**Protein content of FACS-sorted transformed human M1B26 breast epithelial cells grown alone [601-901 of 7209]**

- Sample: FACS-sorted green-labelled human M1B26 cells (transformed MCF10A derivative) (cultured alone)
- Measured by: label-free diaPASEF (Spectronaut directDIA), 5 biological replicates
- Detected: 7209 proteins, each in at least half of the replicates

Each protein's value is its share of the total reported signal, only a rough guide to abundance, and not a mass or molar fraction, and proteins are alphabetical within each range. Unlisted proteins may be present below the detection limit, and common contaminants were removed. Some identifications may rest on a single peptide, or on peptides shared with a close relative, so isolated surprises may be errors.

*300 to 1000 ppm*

- AP2B1
- CSTB
- GARS1
- HSPA4L
- KHSRP
- LUC7L2
- LYPLA1
- NOLC1
- NUP93
- PPP2R1B
- PRDX5
- PTBP1
- SEPTIN2
- SLIRP
- SRP14
- STOML2
- SUMO3
- TMEM33
- TMX1
- UGP2
- XPO1

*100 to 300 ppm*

- ACAD9
- ACOT7
- ACTA2
- ADAR
- ADK
- AFG3L2
- AIFM1
- AIMP1
- AKR1C1
- ALDH1B1
- ALDH3A1
- ALDH9A1
- ANPEP
- AP1M2
- APMAP
- ARHGDIA
- ARHGDIB
- ARL8B
- ARPC1B
- ARPC2
- ARPC3
- ARPC5
- ASPH
- ATAD3A
- ATG9A
- ATP5MJ
- ATP5PD
- ATP6V1A
- ATXN2L
- AVEN
- BAG2
- BCL2L15
- BCLAF1
- BLVRA
- BTF3
- BZW2
- CAD
- CAPG
- CAPN1
- CARS1
- CAST
- CAV1
- CAVIN1
- CBR1
- CBX3
- CCAR2
- CDC37
- CDC42
- CLIC4
- CLTA
- CMBL
- CMTM4
- CNN2
- COPG1
- CPSF6
- CPVL
- CYC1
- CYCS
- CYP51A1
- DAP3
- DCXR
- DDT
- DDX17
- DDX46
- DEK
- DKC1
- DNAJA2
- DNAJB1
- DNAJC8
- DNM1L
- DNM2
- DSG2
- DSP
- DTYMK
- EEF1E1
- EIF1AX
- EIF2S2
- EIF3C
- EIF3D
- EIF3F
- EIF3I
- EIF3J
- EIF3L
- EIF4E
- EIF5
- ENAH
- ENO3
- ERP44
- FEN1
- FUBP3
- GEMIN5
- GLRX3
- GPD2
- GRSF1
- GSR
- GSS
- GTF2I
- GTPBP4
- HDAC2
- HDLBP
- HEATR1
- HMGB1
- HMGN3
- HSD17B4
- IDE
- IFI16
- IPO4
- IPO7
- ITGA6
- JPT2
- KIF5B
- KYNU
- LANCL1
- LANCL2
- LAP3
- LCP1
- LETM1
- LMAN1
- LONP1
- LSM6
- MAD2L1
- MAOA
- MAPRE1
- MARS1
- MCM2
- MCM3
- MCM4
- MCM6
- MCTS1
- ME1
- ME2
- MRPL17
- MRPL37
- MRPL45
- MRPS2
- MRPS26
- MRPS27
- MRPS6
- MRTO4
- MTA2
- MTCH2
- MTDH
- MTHFD1L
- MYL6B
- MYO1B
- NAA50
- NANS
- NAP1L4
- NAT10
- NDUFA10
- NDUFA4
- NFIB
- NIBAN2
- NIP7
- NMT1
- NOP2
- NOP58
- NPAS2
- NPLOC4
- NSFL1C
- NUDCD1
- OAT
- OGDH
- OTUB1
- PAFAH1B1
- PAPSS1
- PCNP
- PCYOX1
- PDAP1
- PDCD11
- PDCD4
- PFAS
- PFKM
- PGAM5
- PGM2
- PHF5A
- PITPNB
- PLS3
- PMPCB
- PNP
- PNPT1
- PPA1
- PPID
- PPIF
- PPP1CA
- PPP2CB
- PRPF8
- PSMB7
- PSMC2
- PSMD12
- PSMD6
- PSMD7
- PSMD8
- PSME2
- PTBP3
- PTGES
- QARS1
- RAB10
- RAB14
- RAB5C
- RBM25
- RBM4
- RECQL
- RO60
- RPL24
- RPL36AL
- RPS12
- RPS15
- RRAS2
- RTCB
- RTN3
- S100A13
- S100A8
- SCO1
- SCP2
- SDHB
- SEC31A
- SEC61B
- SEPTIN7
- SERPINH1
- SF3A1
- SFXN1
- SLC25A11
- SLC25A13
- SLC25A24
- SMARCA5
- SMS
- SNRNP200
- SNRPB2
- SNRPD1
- SNRPGP15/SNRPG
- SON
- SORD
- SPTAN1
- SPTBN1
- SRPRB
- SRRM2
- SRSF9
- STOM
- STRAP
- SUCLA2
- SUCLG2
- SUGT1
- SUPT16H
- TARDBP
- TCERG1
- TCOF1
- TFG
- TFRC
- THRAP3
- TIMM50
- TLN1
- TMA7
- TMCO1
- TMED10
- TMEM97
- TOMM40
- TOMM70
- TPD52L2
- TPR
- TRA2B
- TRMT10C
- TSPO
- TTLL12
- TUBB6
- TXNDC17
- TXNL1
- UBE2N
- UCHL5
- UQCRB
- UQCRQ
- USP5
- VAPB
- VPS29
- VPS35
- VWA8
- WDR11
- WDR18
- WRNIP1
- ZMPSTE24